# PP_2140 PasA protein in Pseudomonas putida

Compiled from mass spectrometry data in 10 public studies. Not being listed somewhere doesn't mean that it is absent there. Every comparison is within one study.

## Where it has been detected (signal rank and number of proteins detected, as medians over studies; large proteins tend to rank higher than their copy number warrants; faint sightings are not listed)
cultured cells  no. 1200 of 2000 (9 studies, middle half 1100 to 1300)

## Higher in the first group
gacA deletion vs parent strain — engineered Pseudomonas putida KT2440 strain 2162 cells — 1.7x (n=4)
evolved strain LSM1 vs parental strain JE3692, both in glucose minimal medium — cells of engineered Pseudomonas putida KT2440 strains — 2.4x (n=4)
48 h vs 8 h in deepwell plates — Pseudomonas putida KT2440 engineered strain 2595 — 1.7x (n=3)
CRISPRi of PP_0226, PP_2339, PP_3365 vs control strain — Pseudomonas putida KT2440 cultures — 2.3x (n=3)

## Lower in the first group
CRISPRi PP_0368+PP_0528+PP_0812 vs control strain — Pseudomonas putida KT2440 CRISPRi strains engineered for isoprenol production — 3.1x (n=3)
CRISPRi PP_0751+PP_4191 vs control strain — Pseudomonas putida KT2440 CRISPRi strains engineered for isoprenol production — 2.4x (n=3)
CRISPRi PP_0812+PP_0813+PP_0814 vs control strain — Pseudomonas putida KT2440 CRISPRi strains engineered for isoprenol production — 1.9x (n=3)
CRISPRi PP_0812+PP_0813 vs control strain — Pseudomonas putida KT2440 CRISPRi strains engineered for isoprenol production — 3.4x (n=3)
gacA E197K and fabB L77P double mutant vs parental strain, both grown in 100 mM acetate — genome-reduced Pseudomonas putida KT2440 SEM1.4 cells grown on acetate minimal medium — 2.1x (n=4)